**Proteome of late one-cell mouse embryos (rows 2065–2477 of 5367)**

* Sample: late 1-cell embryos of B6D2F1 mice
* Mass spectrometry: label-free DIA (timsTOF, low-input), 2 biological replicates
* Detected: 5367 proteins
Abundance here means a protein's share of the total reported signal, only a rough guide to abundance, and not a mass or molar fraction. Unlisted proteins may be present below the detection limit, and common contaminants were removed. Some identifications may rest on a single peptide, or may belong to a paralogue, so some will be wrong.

Rank,Gene name,Protein name,Amount (ppm),Found in
2065,Gmppb,Mannose-1-phosphate guanylyltransferase catalytic subunit beta,60,2/2
2066,Klhl12,Kelch-like protein 12,60,2/2
2067,Ppil1,Peptidyl-prolyl cis-trans isomerase-like 1,60,2/2
2068,Itsn1,Intersectin-1,60,2/2
2069,Pof1b,Protein POF1B,60,2/2
2070,Znf207,BUB3-interacting and GLEBS motif-containing protein ZNF207,60,2/2
2071,Sytl2,Synaptotagmin-like protein 2,60,2/2
2072,Sorbs1,Sorbin and SH3 domain-containing protein 1,60,2/2
2073,Aurka,Aurora kinase A,60,2/2
2074,Snrpb2,U2 small nuclear ribonucleoprotein B'',60,2/2
2075,Cpap,Centrosomal P4.1-associated protein,60,2/2
2076,Ampd3,AMP deaminase 3,60,2/2
2077,Cnpy2,Protein canopy homolog 2,60,2/2
2078,Ssh3,Protein phosphatase Slingshot homolog 3,59,2/2
2079,Micos10,MICOS complex subunit Mic10,59,2/2
2080,Ubap2,Ubiquitin-associated protein 2,59,2/2
2081,Macf1,"Microtubule-actin cross-linking factor 1, isoforms 1/2/3/4",59,2/2
2082,Sirt2,NAD-dependent protein deacetylase sirtuin-2,59,2/2
2083,Slc38a7,Sodium-coupled neutral amino acid transporter 7,59,2/2
2084,Rfc2,Replication factor C subunit 2,59,2/2
2085,Ndufs8,"NADH dehydrogenase [ubiquinone] iron-sulfur protein 8, mitochondrial",59,2/2
2086,Usp2,Ubiquitin carboxyl-terminal hydrolase 2,59,2/2
2087,Add1,Alpha-adducin,59,2/2
2088,Fbxo30,F-box only protein 30,59,2/2
2089,Tpr,Nucleoprotein TPR,59,2/2
2090,Vamp4,Vesicle-associated membrane protein 4,59,2/2
2091,Dlgap5,Disks large-associated protein 5,59,2/2
2092,Sephs1,"Selenide, water dikinase 1",59,2/2
2093,Rbm25,RNA-binding protein 25,59,2/2
2094,Nup155,Nuclear pore complex protein Nup155,59,2/2
2095,Rps6ka1,Ribosomal protein S6 kinase alpha-1,59,2/2
2096,Itga6,Integrin alpha-6,59,2/2
2097,Itpr1,"Inositol 1,4,5-trisphosphate-gated calcium channel ITPR1",59,2/2
2098,Map4k5,Mitogen-activated protein kinase kinase kinase kinase 5,59,2/2
2099,Lrpap1,Alpha-2-macroglobulin receptor-associated protein,59,2/2
2100,Tiparp,Protein mono-ADP-ribosyltransferase TIPARP,59,2/2
2101,Pmpca,Mitochondrial-processing peptidase subunit alpha,59,2/2
2102,Ogfod3,2-oxoglutarate and iron-dependent oxygenase domain-containing protein 3,59,2/2
2103,Pip4k2a,Phosphatidylinositol 5-phosphate 4-kinase type-2 alpha,59,2/2
2104,Ldhd,"Probable D-lactate dehydrogenase, mitochondrial",59,2/2
2105,Bri3,Membrane protein BRI3,59,1/2
2106,Gpatch11,G patch domain-containing protein 11,59,2/2
2107,Kpna3,Importin subunit alpha-4,59,2/2
2108,Rpl32,Large ribosomal subunit protein eL32,59,2/2
2109,Pigk,GPI-anchor transamidase,59,2/2
2110,Psmg2,Proteasome assembly chaperone 2,59,2/2
2111,Patl2,Protein PAT1 homolog 2,59,2/2
2112,Nolc1,Nucleolar and coiled-body phosphoprotein 1,58,2/2
2113,Inppl1,"Phosphatidylinositol 3,4,5-trisphosphate 5-phosphatase 2",58,2/2
2114,Csnk2a1,Casein kinase II subunit alpha,58,2/2
2115,Phc2,Polyhomeotic-like protein 2,58,2/2
2116,Mtdh,Protein LYRIC,58,2/2
2117,Slc6a9,Sodium- and chloride-dependent glycine transporter 1,58,2/2
2118,Xrcc6,X-ray repair cross-complementing protein 6,58,2/2
2119,Dnajc19,Mitochondrial import inner membrane translocase subunit TIM14,58,2/2
2120,Arfgef1,Brefeldin A-inhibited guanine nucleotide-exchange protein 1,58,2/2
2121,Kctd3,BTB/POZ domain-containing protein KCTD3,58,2/2
2122,Alad,Delta-aminolevulinic acid dehydratase,58,2/2
2123,Snrnp200,U5 small nuclear ribonucleoprotein 200 kDa helicase,58,2/2
2124,St7,Suppressor of tumorigenicity 7 protein,58,2/2
2125,Ptpn6,Tyrosine-protein phosphatase non-receptor type 6,58,2/2
2126,Nae1,NEDD8-activating enzyme E1 regulatory subunit,58,2/2
2127,Atp9a,Probable phospholipid-transporting ATPase IIA,58,2/2
2128,Snrpd1,Small nuclear ribonucleoprotein Sm D1,58,2/2
2129,Pan3,PAN2-PAN3 deadenylation complex subunit Pan3,58,2/2
2130,Psmd12,26S proteasome non-ATPase regulatory subunit 12,58,2/2
2131,Faim,Fas apoptotic inhibitory molecule 1,58,2/2
2132,Atp6ap1,V-type proton ATPase subunit S1,58,2/2
2133,Acaa1b,"3-ketoacyl-CoA thiolase B, peroxisomal",58,2/2
2134,Ndufaf3,NADH dehydrogenase [ubiquinone] 1 alpha subcomplex assembly factor 3,58,2/2
2135,Mest,Mesoderm-specific transcript protein,58,2/2
2136,Pard3,Partitioning defective 3 homolog,58,2/2
2137,Tmed5,Transmembrane emp24 domain-containing protein 5,58,2/2
2138,Alg2,"Alpha-1,3/1,6-mannosyltransferase ALG2",58,2/2
2139,Rbm26,RNA-binding protein 26,58,2/2
2140,Tm7sf3,Transmembrane 7 superfamily member 3,58,2/2
2141,Utp25,U3 small nucleolar RNA-associated protein 25 homolog,58,2/2
2142,Pym1,Partner of Y14 and mago,58,2/2
2143,Tprg1l,Tumor protein p63-regulated gene 1-like protein,57,2/2
2144,Mgat4a,"Alpha-1,3-mannosyl-glycoprotein 4-beta-N-acetylglucosaminyltransferase A",57,2/2
2145,Bcl7c,B-cell CLL/lymphoma 7 protein family member C,57,2/2
2146,Nat14,Probable N-acetyltransferase 14,57,2/2
2147,Lgalsl2,Galectin-like protein 2,57,2/2
2148,Stard3nl,STARD3 N-terminal-like protein,57,2/2
2149,Rrp12,RRP12-like protein,57,2/2
2150,Dctn4,Dynactin subunit 4,57,2/2
2151,Smc3,Structural maintenance of chromosomes protein 3,57,2/2
2152,Plpp3,Phospholipid phosphatase 3,57,2/2
2153,Smc2,Structural maintenance of chromosomes protein 2,57,2/2
2154,Ssr1,Translocon-associated protein subunit alpha,57,2/2
2155,Pak2,Serine/threonine-protein kinase PAK 2,57,2/2
2156,Dctn1,Dynactin subunit 1,57,2/2
2157,Lrba,Lipopolysaccharide-responsive and beige-like anchor protein,57,2/2
2158,Patj,InaD-like protein,57,2/2
2159,Myog,Myogenin,57,2/2
2160,Sars2,"Serine--tRNA ligase, mitochondrial",57,2/2
2161,Syf2,Pre-mRNA-splicing factor SYF2,57,2/2
2162,Pstpip1,Proline-serine-threonine phosphatase-interacting protein 1,57,2/2
2163,Wdr37,WD repeat-containing protein 37,57,2/2
2164,Tpm3,Tropomyosin alpha-3 chain,57,2/2
2165,Mipep,Mitochondrial intermediate peptidase,57,2/2
2166,Bcap31,B-cell receptor-associated protein 31,57,2/2
2167,Gtf2b,Transcription initiation factor IIB,57,2/2
2168,Eif1b,Eukaryotic translation initiation factor 1b,56,2/2
2169,Ccs,Copper chaperone for superoxide dismutase,56,2/2
2170,Gcdh,"Glutaryl-CoA dehydrogenase, mitochondrial",56,2/2
2171,Gapvd1,GTPase-activating protein and VPS9 domain-containing protein 1,56,2/2
2172,Mlycd,"Malonyl-CoA decarboxylase, mitochondrial",56,2/2
2173,Pfkm,"ATP-dependent 6-phosphofructokinase, muscle type",56,2/2
2174,Ddhd1,Phospholipase DDHD1,56,2/2
2175,Ube2e3/Ube2e2,Ubiquitin-conjugating enzyme E2 E3,56,2/2
2176,Pold2,DNA polymerase delta subunit 2,56,2/2
2177,Spp2,Secreted phosphoprotein 24,56,2/2
2178,Tmed4,Transmembrane emp24 domain-containing protein 4,56,2/2
2179,Abcb8,Mitochondrial potassium channel ATP-binding subunit,56,2/2
2180,Galnt2,Polypeptide N-acetylgalactosaminyltransferase 2,56,2/2
2181,Snx16,Sorting nexin-16,56,2/2
2182,Xrn2,5'-3' exoribonuclease 2,56,2/2
2183,Retreg3,Reticulophagy regulator 3,56,2/2
2184,Tmem254,Transmembrane protein 254,56,2/2
2185,Rps24,Small ribosomal subunit protein eS24,56,2/2
2186,Hells,Lymphocyte-specific helicase,56,2/2
2187,Mtfr1l,Mitochondrial fission regulator 1-like,55,2/2
2188,Ntmt1,N-terminal Xaa-Pro-Lys N-methyltransferase 1,55,2/2
2189,Pofut1,GDP-fucose protein O-fucosyltransferase 1,55,2/2
2190,Rab5if,GEL complex subunit OPTI,55,2/2
2191,Sall4,Sal-like protein 4,55,2/2
2192,Pdap1,28 kDa heat- and acid-stable phosphoprotein,55,2/2
2193,Eif4enif1,Eukaryotic translation initiation factor 4E transporter,55,2/2
2194,Pmm2,Phosphomannomutase 2,55,2/2
2195,Lman2l,VIP36-like protein,55,2/2
2196,Pfkp,"ATP-dependent 6-phosphofructokinase, platelet type",55,2/2
2197,Flna,Filamin-A,55,2/2
2198,Trim43b,Tripartite motif-containing protein 43B,55,1/2
2199,Camk2d,Calcium/calmodulin-dependent protein kinase type II subunit delta,55,2/2
2200,Tmem168,Transmembrane protein 168,55,2/2
2201,Pnp,Purine nucleoside phosphorylase,55,2/2
2202,Bet1,BET1 homolog,55,2/2
2203,Cttnbp2nl,CTTNBP2 N-terminal-like protein,55,2/2
2204,Ap3m1,AP-3 complex subunit mu-1,55,2/2
2205,Snap29,Synaptosomal-associated protein 29,55,2/2
2206,Abcb9,ABC-type oligopeptide transporter ABCB9,55,2/2
2207,Bpnt1,"3'(2'),5'-bisphosphate nucleotidase 1",55,2/2
2208,Nxn,Nucleoredoxin,55,2/2
2209,Erlin1,Erlin-1,55,2/2
2210,Aldh3a2,Aldehyde dehydrogenase family 3 member A2,55,2/2
2211,Prpf8,Pre-mRNA-processing-splicing factor 8,55,2/2
2212,Fkbp5,Peptidyl-prolyl cis-trans isomerase FKBP5,55,2/2
2213,Exosc9,Exosome complex component RRP45,55,2/2
2214,Cibar1,CBY1-interacting BAR domain-containing protein 1,55,2/2
2215,Tbcc,Tubulin-specific chaperone C,55,2/2
2216,Txndc9,Thioredoxin domain-containing protein 9,55,2/2
2217,Napg,Gamma-soluble NSF attachment protein,55,2/2
2218,Ppm1a,Protein phosphatase 1A,55,2/2
2219,Otulin,Ubiquitin thioesterase otulin,55,2/2
2220,Fnbp1l,Formin-binding protein 1-like,55,2/2
2221,Elp1,Elongator complex protein 1,55,2/2
2222,Kif14,Kinesin-like protein KIF14,54,2/2
2223,Afmid,Kynurenine formamidase,54,2/2
2224,Maea,E3 ubiquitin-protein transferase MAEA,54,2/2
2225,Epb41l5,Band 4.1-like protein 5,54,2/2
2226,Btg4,Protein BTG4,54,2/2
2227,Pla2g15,Lysosomal phospholipase A and acyltransferase,54,2/2
2228,Srsf9,Serine/arginine-rich splicing factor 9,54,2/2
2229,Ppt2,Lysosomal thioesterase PPT2,54,2/2
2230,Carmil1,F-actin-uncapping protein LRRC16A,54,2/2
2231,Hook3,Protein Hook homolog 3,54,2/2
2232,Cog1,Conserved oligomeric Golgi complex subunit 1,54,2/2
2233,Cox16,"Cytochrome c oxidase assembly protein COX16 homolog, mitochondrial",54,2/2
2234,Ubash3b,Ubiquitin-associated and SH3 domain-containing protein B,54,2/2
2235,Ppp2cb,Serine/threonine-protein phosphatase 2A catalytic subunit beta isoform,54,2/2
2236,Slc44a1,Choline transporter-like protein 1,54,2/2
2237,Ift22,Intraflagellar transport protein 22 homolog,54,2/2
2238,Ahsa2,Activator of 90 kDa heat shock protein ATPase homolog 2,54,2/2
2239,Smarca2,SWI/SNF-related matrix-associated actin-dependent regulator of chromatin subfamily A member 2,54,2/2
2240,Hirip3,HIRA-interacting protein 3,54,2/2
2241,Aimp2,Aminoacyl tRNA synthase complex-interacting multifunctional protein 2,54,2/2
2242,Aplf,Aprataxin and PNK-like factor,54,2/2
2243,Cluh,Clustered mitochondria protein homolog,54,2/2
2244,Gmfb,Glia maturation factor beta,54,2/2
2245,Kif3a,Kinesin-like protein KIF3A,54,2/2
2246,Nudt8,Mitochondrial coenzyme A diphosphatase NUDT8,54,2/2
2247,Tubal3,Tubulin alpha chain-like 3,54,2/2
2248,Hdac2,Histone deacetylase 2,54,2/2
2249,Snx15,Sorting nexin-15,54,2/2
2250,Rgs10,Regulator of G-protein signaling 10,54,2/2
2251,Cd55,"Complement decay-accelerating factor, GPI-anchored",54,2/2
2252,Ehd1,EH domain-containing protein 1,54,2/2
2253,Far1,Fatty acyl-CoA reductase 1,53,2/2
2254,Serpinb6,Serpin B6,53,2/2
2255,Slc12a6,Solute carrier family 12 member 6,53,2/2
2256,Rpap3,RNA polymerase II-associated protein 3,53,2/2
2257,Slc25a22,Mitochondrial glutamate carrier 1,53,2/2
2258,Rpl39,Large ribosomal subunit protein eL39,53,2/2
2259,Opa3,Optic atrophy 3 protein homolog,53,2/2
2260,Zbtb18,Zinc finger and BTB domain-containing protein 18,53,2/2
2261,Cbr4,3-oxoacyl-[acyl-carrier-protein] reductase,53,2/2
2262,Haus5,HAUS augmin-like complex subunit 5,53,2/2
2263,Dkc1,H/ACA ribonucleoprotein complex subunit DKC1,53,2/2
2264,Ndufs4,"NADH dehydrogenase [ubiquinone] iron-sulfur protein 4, mitochondrial",53,2/2
2265,Naa11,N-alpha-acetyltransferase 11,53,2/2
2266,Matr3,Matrin-3,53,2/2
2267,Larp4b,La-related protein 4B,53,2/2
2268,Ptpn21,Tyrosine-protein phosphatase non-receptor type 21,53,2/2
2269,Fyco1,FYVE and coiled-coil domain-containing protein 1,53,2/2
2270,Zfyve21,Zinc finger FYVE domain-containing protein 21,53,2/2
2271,Rpl30,Large ribosomal subunit protein eL30,53,2/2
2272,Ankrd44,Serine/threonine-protein phosphatase 6 regulatory ankyrin repeat subunit B,53,2/2
2273,Dipk2a,Divergent protein kinase domain 2A,53,2/2
2274,Mpdu1,Mannose-P-dolichol utilization defect 1 protein,53,2/2
2275,Ap3s1,AP-3 complex subunit sigma-1,53,2/2
2276,Tom1l2,TOM1-like protein 2,53,2/2
2277,Isca1,"Iron-sulfur cluster assembly 1 homolog, mitochondrial",53,2/2
2278,Pex5,Peroxisomal targeting signal 1 receptor,53,2/2
2279,Mia2,Melanoma inhibitory activity protein 2,53,2/2
2280,Trappc2,Trafficking protein particle complex subunit 2,53,2/2
2281,Oog3,Oogenesin-3,53,2/2
2282,Ckap2,Cytoskeleton-associated protein 2,52,2/2
2283,Esd,S-formylglutathione hydrolase,52,2/2
2284,Entpd6,Ectonucleoside triphosphate diphosphohydrolase 6,52,2/2
2285,Pygb,"Glycogen phosphorylase, brain form",52,2/2
2286,Cmc1,COX assembly mitochondrial protein homolog,52,2/2
2287,Nup133,Nuclear pore complex protein Nup133,52,2/2
2288,Wdr20,WD repeat-containing protein 20,52,2/2
2289,Laptm4a,Lysosomal-associated transmembrane protein 4A,52,2/2
2290,Rad51,DNA repair protein RAD51 homolog 1,52,2/2
2291,Pofut2,GDP-fucose protein O-fucosyltransferase 2,52,2/2
2292,Rint1,RAD50-interacting protein 1,52,2/2
2293,Xpo5,Exportin-5,52,2/2
2294,Acads,"Short-chain specific acyl-CoA dehydrogenase, mitochondrial",52,2/2
2295,Lap3,Cytosol aminopeptidase,52,2/2
2296,Wdr11,WD repeat-containing protein 11,52,2/2
2297,Bdh1,"D-beta-hydroxybutyrate dehydrogenase, mitochondrial",52,2/2
2298,Dpm3,Dolichol-phosphate mannosyltransferase subunit 3,52,2/2
2299,Usp8,Ubiquitin carboxyl-terminal hydrolase 8,52,2/2
2300,Trim32,E3 ubiquitin-protein ligase TRIM32,52,2/2
2301,Rasa2,Ras GTPase-activating protein 2,52,2/2
2302,Cad,Multifunctional protein CAD,52,2/2
2303,Crot,Peroxisomal carnitine O-octanoyltransferase,52,2/2
2304,Cox7a2,"Cytochrome c oxidase subunit 7A2, mitochondrial",52,2/2
2305,Selenof,Selenoprotein F,52,2/2
2306,Ube2j1,Ubiquitin-conjugating enzyme E2 J1,52,2/2
2307,Ube4b,Ubiquitin conjugation factor E4 B,52,2/2
2308,Kras,GTPase KRas,52,2/2
2309,Ccdc186,Coiled-coil domain-containing protein 186,52,2/2
2310,Arfgap3,ADP-ribosylation factor GTPase-activating protein 3,52,2/2
2311,Mapkap1,Target of rapamycin complex 2 subunit MAPKAP1,52,2/2
2312,Dpp3,Dipeptidyl peptidase 3,52,2/2
2313,Prkar1a,cAMP-dependent protein kinase type I-alpha regulatory subunit,52,2/2
2314,Cisd2,CDGSH iron-sulfur domain-containing protein 2,51,2/2
2315,Cds1,Phosphatidate cytidylyltransferase 1,51,2/2
2316,Epb41l3,Band 4.1-like protein 3,51,2/2
2317,Cog3,Conserved oligomeric Golgi complex subunit 3,51,2/2
2318,Eipr1,EARP and GARP complex-interacting protein 1,51,2/2
2319,Tgoln1/Tgoln2,Trans-Golgi network integral membrane protein 1,51,2/2
2320,Med18,Mediator of RNA polymerase II transcription subunit 18,51,2/2
2321,Diablo,Diablo IAP-binding mitochondrial protein,51,2/2
2322,Rab33b,Ras-related protein Rab-33B,51,2/2
2323,Glt8d1,Glycosyltransferase 8 domain-containing protein 1,51,2/2
2324,Dnpep,Aspartyl aminopeptidase,51,2/2
2325,Fbxl19,F-box/LRR-repeat protein 19,51,2/2
2326,Pygl,"Glycogen phosphorylase, liver form",51,2/2
2327,Inpp5k,Inositol polyphosphate 5-phosphatase K,51,2/2
2328,Yrdc,Threonylcarbamoyl-AMP synthase,51,2/2
2329,Tmed2,Transmembrane emp24 domain-containing protein 2,51,2/2
2330,Sco1,"Protein SCO1 homolog, mitochondrial",51,2/2
2331,Coa3,"Cytochrome c oxidase assembly factor 3 homolog, mitochondrial",51,2/2
2332,Tbl3,Transducin beta-like protein 3,51,2/2
2333,Pfdn5,Prefoldin subunit 5,51,2/2
2334,Tiprl,TIP41-like protein,51,2/2
2335,Ctbp1,C-terminal-binding protein 1,51,2/2
2336,Otub2,Ubiquitin thioesterase OTUB2,51,2/2
2337,Emc2,ER membrane protein complex subunit 2,51,2/2
2338,Szt2,KICSTOR complex protein SZT2,51,2/2
2339,Myh14,Myosin-14,51,2/2
2340,Cdc42,Cell division control protein 42 homolog,51,2/2
2341,Dpcd,Protein DPCD,50,2/2
2342,Rtn4,Reticulon-4,50,2/2
2343,Trappc2l,Trafficking protein particle complex subunit 2-like protein,50,2/2
2344,Braf,Serine/threonine-protein kinase B-raf,50,2/2
2345,Praf2,PRA1 family protein 2,50,2/2
2346,Ckm,Creatine kinase M-type,50,2/2
2347,Hsf2bp,Heat shock factor 2-binding protein,50,2/2
2348,Fig4,Polyphosphoinositide phosphatase,50,2/2
2349,Stx16,Syntaxin-16,50,2/2
2350,Ciao2b,Cytosolic iron-sulfur assembly component 2B,50,2/2
2351,Brix1,Ribosome biogenesis protein BRX1 homolog,50,2/2
2352,Dhrs3,Short-chain dehydrogenase/reductase 3,50,2/2
2353,Ca14,Carbonic anhydrase 14,50,2/2
2354,Ddx11,ATP-dependent DNA helicase DDX11,50,2/2
2355,Mctp2,Multiple C2 and transmembrane domain-containing protein 2,50,2/2
2356,Prmt5,Protein arginine N-methyltransferase 5,50,2/2
2357,Dbil5,Diazepam-binding inhibitor-like 5,50,2/2
2358,Abhd11,sn-1-specific diacylglycerol lipase ABHD11,50,2/2
2359,Gar1,H/ACA ribonucleoprotein complex subunit 1,50,2/2
2360,Rassf5,Ras association domain-containing protein 5,50,2/2
2361,Smpd4,Sphingomyelin phosphodiesterase 4,50,2/2
2362,Rdh14,Retinol dehydrogenase 14,50,2/2
2363,Tinf2,TERF1-interacting nuclear factor 2,50,2/2
2364,Aebp2,Zinc finger protein AEBP2,50,2/2
2365,Nin,Ninein,50,2/2
2366,Atg7,Ubiquitin-like modifier-activating enzyme ATG7,50,2/2
2367,Tdrd3,Tudor domain-containing protein 3,50,2/2
2368,Cnot6l,CCR4-NOT transcription complex subunit 6-like,50,2/2
2369,Tmco1,Calcium load-activated calcium channel,50,2/2
2370,Txlng,Gamma-taxilin,50,2/2
2371,Stx12,Syntaxin-12,50,2/2
2372,Tkfc,Triokinase/FMN cyclase,50,2/2
2373,Rala,Ras-related protein Ral-A,50,2/2
2374,Pex3,Peroxisomal biogenesis factor 3,50,2/2
2375,Aff4,AF4/FMR2 family member 4,50,2/2
2376,Smndc1,Survival of motor neuron-related-splicing factor 30,50,2/2
2377,Crabp2,Cellular retinoic acid-binding protein 2,49,2/2
2378,Mtx2,Metaxin-2,49,2/2
2379,Cox17,Cytochrome c oxidase copper chaperone,49,2/2
2380,Itm2b,Integral membrane protein 2B,49,2/2
2381,Hgs,Hepatocyte growth factor-regulated tyrosine kinase substrate,49,2/2
2382,Vps36,Vacuolar protein-sorting-associated protein 36,49,2/2
2383,Cpne1,Copine-1,49,2/2
2384,Entpd2,Ectonucleoside triphosphate diphosphohydrolase 2,49,2/2
2385,Ap2a2,AP-2 complex subunit alpha-2,49,2/2
2386,Sgf29,SAGA-associated factor 29,49,2/2
2387,Akap1,"A-kinase anchor protein 1, mitochondrial",49,2/2
2388,Itpk1,Inositol-tetrakisphosphate 1-kinase,49,2/2
2389,Safb,Scaffold attachment factor B1,49,2/2
2390,Clta,Clathrin light chain A,49,2/2
2391,Skic8,Superkiller complex protein 8,49,2/2
2392,Enoph1,Enolase-phosphatase E1,49,2/2
2393,Apip,Methylthioribulose-1-phosphate dehydratase,49,2/2
2394,Acaa2,"3-ketoacyl-CoA thiolase, mitochondrial",49,2/2
2395,Uap1l1,UDP-N-acetylhexosamine pyrophosphorylase-like protein 1,49,2/2
2396,Samhd1,Deoxynucleoside triphosphate triphosphohydrolase SAMHD1,49,2/2
2397,Gatad2b,Transcriptional repressor p66-beta,49,2/2
2398,Dnajc9,DnaJ homolog subfamily C member 9,49,2/2
2399,Nudcd1,NudC domain-containing protein 1,49,2/2
2400,Nup58,Nucleoporin p58/p45,49,2/2
2401,Prdm16,Histone-lysine N-methyltransferase PRDM16,49,2/2
2402,Mnat1,CDK-activating kinase assembly factor MAT1,49,2/2
2403,Tsg101,Tumor susceptibility gene 101 protein,49,2/2
2404,Smchd1,Structural maintenance of chromosomes flexible hinge domain-containing protein 1,49,2/2
2405,Ttc39a,Tetratricopeptide repeat protein 39A,49,2/2
2406,Vps39,Vam6/Vps39-like protein,49,2/2
2407,Ttc27,Tetratricopeptide repeat protein 27,49,2/2
2408,Bst2,Bone marrow stromal antigen 2,49,2/2
2409,Thrap3,Thyroid hormone receptor-associated protein 3,49,2/2
2410,Ppa2,"Inorganic pyrophosphatase 2, mitochondrial",48,2/2
2411,Atp13a1,Endoplasmic reticulum transmembrane helix translocase,48,2/2
2412,Aprt,Adenine phosphoribosyltransferase,48,2/2
2413,Dhx36,ATP-dependent DNA/RNA helicase DHX36,48,2/2
2414,Ormdl1,ORM1-like protein 1,48,2/2
2415,Tspan6,Tetraspanin-6,48,2/2
2416,Fam193a,Protein FAM193A,48,2/2
2417,Tbc1d10a,TBC1 domain family member 10A,48,2/2
2418,Asph,Aspartyl/asparaginyl beta-hydroxylase,48,2/2
2419,Tanc1,Protein TANC1,48,2/2
2420,Trmt1,tRNA (guanine(26)-N(2))-dimethyltransferase,48,2/2
2421,Cpeb1,Cytoplasmic polyadenylation element-binding protein 1,48,2/2
2422,Aktip,AKT-interacting protein,48,2/2
2423,Xylb,Xylulose kinase,48,2/2
2424,Kif4,Chromosome-associated kinesin KIF4,48,2/2
2425,Reps1,RalBP1-associated Eps domain-containing protein 1,48,2/2
2426,Whamm,"WASP homolog-associated protein with actin, membranes and microtubules",48,2/2
2427,Dhx15,ATP-dependent RNA helicase DHX15,48,2/2
2428,Scyl3,Protein-associating with the carboxyl-terminal domain of ezrin,48,2/2
2429,Prmt1,Protein arginine N-methyltransferase 1,48,2/2
2430,Zup1,Zinc finger-containing ubiquitin peptidase 1,48,2/2
2431,Mob4,MOB-like protein phocein,48,2/2
2432,Vmp1,Vacuole membrane protein 1,48,2/2
2433,Cotl1,Coactosin-like protein,48,2/2
2434,Septin7,Septin-7,48,2/2
2435,Rfc3,Replication factor C subunit 3,48,2/2
2436,Anapc1,Anaphase-promoting complex subunit 1,48,2/2
2437,Hdgf,Hepatoma-derived growth factor,47,2/2
2438,Mydgf,Myeloid-derived growth factor,47,2/2
2439,Metap1,Methionine aminopeptidase 1,47,2/2
2440,Polr2c,DNA-directed RNA polymerase II subunit RPB3,47,2/2
2441,Rnf20,E3 ubiquitin-protein ligase BRE1A,47,2/2
2442,Rnf2,E3 ubiquitin-protein ligase RING2,47,2/2
2443,Igsf8,Immunoglobulin superfamily member 8,47,2/2
2444,Zfand2b,AN1-type zinc finger protein 2B,47,2/2
2445,Sae1,SUMO-activating enzyme subunit 1,47,2/2
2446,Mospd2,Motile sperm domain-containing protein 2,47,2/2
2447,Stk25,Serine/threonine-protein kinase 25,47,2/2
2448,Tmem143,Transmembrane protein 143,47,2/2
2449,Ndufb9,NADH dehydrogenase [ubiquinone] 1 beta subcomplex subunit 9,47,2/2
2450,Hal,Histidine ammonia-lyase,47,2/2
2451,Ppp2r2a,Serine/threonine-protein phosphatase 2A 55 kDa regulatory subunit B alpha isoform,47,2/2
2452,Akirin2,Akirin-2,47,2/2
2453,Lig1,DNA ligase 1,47,2/2
2454,Hmgn5,High mobility group nucleosome-binding domain-containing protein 5,47,2/2
2455,Ufl1,E3 UFM1-protein ligase 1,47,2/2
2456,Nfatc2ip,NFATC2-interacting protein,47,2/2
2457,Acss2,"Acetyl-coenzyme A synthetase, cytoplasmic",47,2/2
2458,Cdip1,Cell death-inducing p53-target protein 1,47,2/2
2459,Myg1,MYG1 exonuclease,47,2/2
2460,Naa40,N-alpha-acetyltransferase 40,47,2/2
2461,Umps,Uridine 5'-monophosphate synthase,47,2/2
2462,Camkmt,Calmodulin-lysine N-methyltransferase,47,2/2
2463,Pmpcb,Mitochondrial-processing peptidase subunit beta,47,2/2
2464,Diras2,GTP-binding protein Di-Ras2,47,2/2
2465,Paat,ATPase PAAT,47,2/2
2466,Mcm6,DNA replication licensing factor MCM6,47,2/2
2467,Cd151,CD151 antigen,47,2/2
2468,Clns1a,Methylosome subunit pICln,47,2/2
2469,Dhx29,ATP-dependent RNA helicase DHX29,47,2/2
2470,Fen1,Flap endonuclease 1,47,2/2
2471,Pdlim7,PDZ and LIM domain protein 7,47,2/2
2472,Mavs,Mitochondrial antiviral-signaling protein,46,2/2
2473,Jak1,Tyrosine-protein kinase JAK1,46,2/2
2474,Aldoc,Fructose-bisphosphate aldolase C,46,2/2
2475,Arg1,Arginase-1,46,2/2
2476,Cat,Catalase,46,2/2
2477,Nup43,Nucleoporin Nup43,46,2/2